**RAB3 GTPase activating non-catalytic protein subunit 2 (RAB3GAP2), Macaca fascicularis [G7NTY4]**

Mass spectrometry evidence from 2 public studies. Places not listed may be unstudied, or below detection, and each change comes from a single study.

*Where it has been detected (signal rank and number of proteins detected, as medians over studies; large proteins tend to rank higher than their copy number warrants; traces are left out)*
cerebral cortex	rank 1300 of 5300 (1 study)
spinal cord	rank 1700 of 5200 (1 study)

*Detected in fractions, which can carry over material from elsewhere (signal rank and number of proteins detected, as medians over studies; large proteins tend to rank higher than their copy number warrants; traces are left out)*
cerebral cortex, synaptosomes	rank 2100 of 7900 (1 study)